## Positive-mode lipids of CD11b+ bone marrow myeloid cells from 3-week-old female mice born to regular-diet mothers

This study models maternal obesity in FVB/NJ mice. Dams ate either a high-fat diet or a regular chow from six weeks of age, for eight weeks before mating and through pregnancy and lactation, and all offspring ate regular chow after weaning. This sample comes from female offspring of regular-diet mothers at weaning: femoral marrow was flushed, CD11b+ myeloid cells were enriched with magnetic beads, and lipids were extracted and measured by LC-MS/MS in positive ion mode, which mainly detects choline phospholipids, glycerolipids, cholesteryl esters, ceramides and acylcarnitines.

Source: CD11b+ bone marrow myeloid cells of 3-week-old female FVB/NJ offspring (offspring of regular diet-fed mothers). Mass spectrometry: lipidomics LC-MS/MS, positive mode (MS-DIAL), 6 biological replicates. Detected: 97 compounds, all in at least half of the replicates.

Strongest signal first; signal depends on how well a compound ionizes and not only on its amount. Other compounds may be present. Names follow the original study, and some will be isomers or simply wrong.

* PC O-16:0_16:0
* PC O-16:0_18:2
* PC 18:1_18:1
* PC 16:0_18:2
* PC O-18:0_18:2
* PC 18:1_18:2
* PC 16:0_18:1
* PC O-16:0_20:4
* PC O-18:1_18:2
* PC 16:0_20:4
* PC O-18:0_16:0
* PC O-16:0_16:1
* PC 18:0_20:4
* PC 16:0_20:1
* PC O-16:0_14:0
* PC O-18:0_18:1
* PC 18:2_20:2
* PC 18:1_20:4
* PC 18:2_18:2
* CAR 16:0
* PC O-20:0_18:2
* LPC 18:0
* PC 16:0_18:0
* PC O-18:2_18:2
* PC O-16:0_15:0
* PC 16:1_18:2
* CE 18:2
* CE 18:1
* LPC 18:2
* TG 16:0_18:1_18:1
* TG 16:0_18:1_18:2
* TG 18:1_18:1_18:2
* LPC 18:1
* TG 18:1_18:1_18:1
* CE 20:4
* PC O-17:0_16:0
* TG 18:1_18:2_18:2
* PC O-17:0_18:2
* LPC 20:4
* TG 16:0_18:2_18:2
* CAR 18:1
* TG 16:0_16:1_18:1
* TG 16:0_16:0_18:1
* TG 18:2_18:2_18:2
* DG 18:0_18:2
* DG 16:0_16:0
* Cer 18:1;O2/24:1
* DG 16:0_18:1
* SM 15:1;O2/18:0
* DG 18:1_18:2
* LPC 15:0
* DG 16:0_18:0
* TG 16:0_18:0_18:1
* DG 16:0_18:2
* TG 18:0_18:1_18:1
* DG 18:0_20:4
* Cer 18:1;O2/16:0
* CE 22:6
* TG 16:0_16:0_16:0
* TG 14:0_16:0_18:1
* CAR 18:0
* Cer 18:1;O2/24:0
* CE 20:3
* DG 18:0_18:1
* TG 14:0_16:1_18:1
* SM 14:1;O2/18:0
* TG 16:0_16:0_18:0
* TG 18:0_18:1_20:3
* TG 16:0_16:1_18:2
* TG 12:0_16:0_18:1
* DG 18:0_18:0
* TG 14:0_16:0_16:0
* TG 18:1_18:2_20:4
* CE 20:5
* Cer 18:1;O2/22:0
* Cer 18:1;2O/24:2
* TG 15:0_16:0_16:0
* LPC 22:6
* TG 14:0_15:0_16:0
* SM 18:1;O2/18:1
* TG 18:0_20:1_18:2
* MG 18:0
* TG 14:0_14:0_16:0
* TG 18:1_18:1_22:4
* TG 10:0_16:0_18:1
* TG 15:0_16:0_16:1
* TG 15:0_16:0_18:1
* TG 16:0_18:0_18:0
* TG 16:0_18:2_22:6
* TG 10:0_14:0_16:0
* TG 15:0_16:0_18:0
* TG 12:0_14:0_16:0
* TG 8:0_16:0_18:1
* TG 16:0_16:1_17:1
* TG 14:0_15:0_16:1
* LPC 19:0
* TG 8:0_14:0_18:1

Phosphatidylcholines lead the list, and many of them are ether-linked (PC O-) species, the alkyl and alkenyl phospholipids that are plentiful in neutrophils and other myeloid cells. Arachidonate (20:4)-containing PCs are also prominent, a store of precursor for eicosanoid signalling. Ionization efficiency differs between lipid classes, so comparisons between classes such as PC and TG are only rough.